== Serine/threonine-protein kinase HRK1 (HRK1) in Saccharomyces cerevisiae [Q08732] ==

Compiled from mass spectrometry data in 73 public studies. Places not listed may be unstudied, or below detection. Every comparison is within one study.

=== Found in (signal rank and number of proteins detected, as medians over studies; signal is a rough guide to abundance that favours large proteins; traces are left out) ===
• colonies	#1200 of 2500 (1 study)
• cultured cells	#1400 of 3400 (63 studies, middle half 1100 to 1800)
• meiotic cells	#1500 of 2600 (1 study)

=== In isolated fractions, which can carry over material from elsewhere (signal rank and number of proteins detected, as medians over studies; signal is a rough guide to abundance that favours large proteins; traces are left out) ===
• cultured cells, 78,000 g pellet	#380 of 2800 (1 study)
• cultured cells, 24,000 g pellet	#740 of 3400 (1 study)
• cultured cells, crude membranes	#740 of 3500 (1 study)
• cultured cells, mitochondria	#830 of 3000 (1 study)
• cultured cells, 12,000 g pellet	#1000 of 3600 (1 study)
• cultured cells, chromatin	#1100 of 4300 (2 studies, 960 to 1300)

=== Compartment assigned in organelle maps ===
• cytosol	yeast cells

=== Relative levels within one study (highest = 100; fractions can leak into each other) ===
• fractions of cultured cells: ER membranes, Rtn1 immunoisolation 100, crude membranes 72, whole 42, carbonate-washed membranes 31
• fractions of cultured cells: 78,000 g pellet 100, 24,000 g pellet 53, 12,000 g pellet 40, 6,000 g pellet 32, down to 1,000 g pellet 26

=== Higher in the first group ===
• 42 °C for 30 min vs 25 °C [soluble fraction of Saccharomyces cerevisiae cultures]: 2.3x (n=6)
• 37 °C vs 23 °C in wild type [mitochondria isolated from Saccharomyces cerevisiae YPH499 cells]: 1.7x (n=4)

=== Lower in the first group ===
• nitrogen limitation (C/N 50) vs carbon limitation [Saccharomyces cerevisiae chemostat cultures at dilution rate 0.2 per hour]: 1.5x (n=2)
• oleate vs glucose as carbon source [whole cells of Saccharomyces cerevisiae strain BY4741]: 1.7x (n=4)

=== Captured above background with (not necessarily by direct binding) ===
• HA-PUB1 WT pull-down vs background control pull-down [anti-HA pull-downs from Saccharomyces cerevisiae cell lysates]: 23x (n=5)
• HA-PUB1 mutant N pull-down vs background control pull-down [anti-HA pull-downs from Saccharomyces cerevisiae cell lysates]: 2.3x (n=5)
• Lsm7-TAP pull-down vs total extract [TAP-tag purifications from Saccharomyces cerevisiae cells vs total protein extract of Saccharomyces cerevisiae cells]: 40x (n=3)

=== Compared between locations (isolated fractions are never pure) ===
• pellet vs supernatant fraction, unstressed [high-speed sedimentation fractions of cross-linked lysate of Saccharomyces cerevisiae cells expressing Myc-tagged Tpk3]: 3.7x higher (n=3)
• Elo3-isolated ER membranes vs whole cell lysate [Saccharomyces cerevisiae cells expressing Elo3 bait grown in SCD complete medium]: 1.6x lower (n=3)
• Rtn1-isolated ER membranes vs whole cell lysate [Saccharomyces cerevisiae cells expressing Rtn1 bait grown in SCD complete medium]: 1.7x lower (n=3)

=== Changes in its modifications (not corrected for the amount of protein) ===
• S122 phosphorylation (Q08732): nitrogen starvation vs exponential growth, wild type [Saccharomyces cerevisiae wild-type cells grown in synthetic dextrose complete medium]: 4.7x lower (n=6)
• S122 phosphorylation (Q08732): starvation vs exponential growth [Saccharomyces cerevisiae BY4741 cells]: 4x higher (n=2)
• S133 phosphorylation (Q08732): 8 days of starvation vs exponential growth, both untreated [Saccharomyces cerevisiae cells grown in SD medium]: quantified only in day 8 untreated (n=3)
• S133 phosphorylation (Q08732): starvation vs exponential growth [Saccharomyces cerevisiae BY4741 cells]: 5.5x higher (n=2)
• S139 phosphorylation (Q08732): 8 days of starvation vs exponential growth, both untreated [Saccharomyces cerevisiae cells grown in SD medium]: 2.5x higher (n=3)
• S139 phosphorylation (Q08732): starvation vs exponential growth [Saccharomyces cerevisiae BY4741 cells]: 1.6x higher (n=2)
• S141 phosphorylation (Q08732): rapamycin for 1 h vs untreated, in npr1 deletion cells [Saccharomyces cerevisiae cells grown in synthetic dextrose complete medium]: 1.7x higher (n=3)
• S141 phosphorylation (Q08732): 8 days of starvation vs exponential growth, both untreated [Saccharomyces cerevisiae cells grown in SD medium]: 6.1x higher (n=3)
• S152 phosphorylation (Q08732): nitrogen starvation vs exponential growth, wild type [Saccharomyces cerevisiae wild-type cells grown in synthetic dextrose complete medium]: 1.6x higher (n=6)
• S152 phosphorylation (Q08732): starvation vs exponential growth [Saccharomyces cerevisiae BY4741 cells]: 1.6x lower (n=2)
• S156 phosphorylation (Q08732): 8 days of starvation vs exponential growth, both untreated [Saccharomyces cerevisiae cells grown in SD medium]: quantified only in day 8 untreated (n=3)
• S160 phosphorylation (Q08732): 8 days of starvation vs exponential growth, both untreated [Saccharomyces cerevisiae cells grown in SD medium]: 3.3x higher (n=3)
• S160 phosphorylation (Q08732): nitrogen starvation vs exponential growth, wild type [Saccharomyces cerevisiae wild-type cells grown in synthetic dextrose complete medium]: 3.2x lower (n=6)
• S37 phosphorylation (Q08732): nitrogen starvation vs exponential growth, wild type [Saccharomyces cerevisiae wild-type cells grown in synthetic dextrose complete medium]: 3.9x lower (n=6)
• S37 phosphorylation (Q08732): starvation vs exponential growth [Saccharomyces cerevisiae BY4741 cells]: 7.1x higher (n=2)
• S469 phosphorylation (Q08732): rapamycin for 1 h vs untreated, in npr1 deletion cells [Saccharomyces cerevisiae cells grown in synthetic dextrose complete medium]: 1.5x lower (n=3)
• S469 phosphorylation (Q08732): 8 days of starvation vs exponential growth, both untreated [Saccharomyces cerevisiae cells grown in SD medium]: 57x higher (n=3)
• S469 phosphorylation (Q08732): starvation vs exponential growth [Saccharomyces cerevisiae BY4741 cells]: 16x higher (n=2)
• S47 phosphorylation (Q08732): rapamycin for 1 h vs untreated, in npr1 deletion cells [Saccharomyces cerevisiae cells grown in synthetic dextrose complete medium]: 1.7x lower (n=3)
• S472 phosphorylation (Q08732): 8 days of starvation vs exponential growth, both untreated [Saccharomyces cerevisiae cells grown in SD medium]: 94x higher (n=3)
• S472 phosphorylation (Q08732): heat shock vs exponential growth, both untreated [Saccharomyces cerevisiae cells grown in SD medium]: 5.7x higher (n=3)
• S472 phosphorylation (Q08732): starvation vs exponential growth [Saccharomyces cerevisiae BY4741 cells]: 24x higher (n=2)
• S498 phosphorylation (Q08732): 8 days of starvation vs exponential growth, both untreated [Saccharomyces cerevisiae cells grown in SD medium]: 7.3x higher (n=3)
• S498 phosphorylation (Q08732): heat shock vs exponential growth, both untreated [Saccharomyces cerevisiae cells grown in SD medium]: 2.7x higher (n=3)
• S498 phosphorylation (Q08732): starvation vs exponential growth [Saccharomyces cerevisiae BY4741 cells]: 6.6x higher (n=2)
• S53 phosphorylation (Q08732): nitrogen starvation vs exponential growth, wild type [Saccharomyces cerevisiae wild-type cells grown in synthetic dextrose complete medium]: 1.6x lower (n=6)
• S536 phosphorylation (Q08732): nitrogen starvation vs exponential growth, wild type [Saccharomyces cerevisiae wild-type cells grown in synthetic dextrose complete medium]: 1.8x lower (n=6)
• S543 phosphorylation (Q08732): 8 days of starvation vs exponential growth, both untreated [Saccharomyces cerevisiae cells grown in SD medium]: quantified only in day 8 untreated (n=3)
• S549 phosphorylation (Q08732): 8 days of starvation vs exponential growth, both untreated [Saccharomyces cerevisiae cells grown in SD medium]: quantified only in day 8 untreated (n=3)
• S549 phosphorylation (Q08732): nitrogen starvation vs exponential growth, wild type [Saccharomyces cerevisiae wild-type cells grown in synthetic dextrose complete medium]: 1.6x lower (n=6)
• S573 phosphorylation (Q08732): 8 days of starvation vs exponential growth, both untreated [Saccharomyces cerevisiae cells grown in SD medium]: quantified only in day 8 untreated (n=3)
• S664 phosphorylation (Q08732): rapamycin for 1 h vs untreated, in npr1 deletion cells [Saccharomyces cerevisiae cells grown in synthetic dextrose complete medium]: 1.6x higher (n=3)
• T120 phosphorylation (Q08732): rapamycin for 1 h vs untreated, in npr1 deletion cells [Saccharomyces cerevisiae cells grown in synthetic dextrose complete medium]: 1.8x higher (n=3)
• T120 phosphorylation (Q08732): nitrogen starvation vs exponential growth, wild type [Saccharomyces cerevisiae wild-type cells grown in synthetic dextrose complete medium]: 2.1x lower (n=6)
• T150 and/or S152 phosphorylation (Q08732): 8 days of starvation vs exponential growth, both untreated [Saccharomyces cerevisiae cells grown in SD medium]: quantified only in day 8 untreated (n=3)
• T161 phosphorylation (Q08732): nitrogen starvation vs exponential growth, wild type [Saccharomyces cerevisiae wild-type cells grown in synthetic dextrose complete medium]: 3.2x lower (n=6)
• T495 phosphorylation (Q08732): 8 days of starvation vs exponential growth, both untreated [Saccharomyces cerevisiae cells grown in SD medium]: quantified only in day 8 untreated (n=3)
• T495 phosphorylation (Q08732): heat shock vs exponential growth, both untreated [Saccharomyces cerevisiae cells grown in SD medium]: quantified only in heat shock untreated (n=3)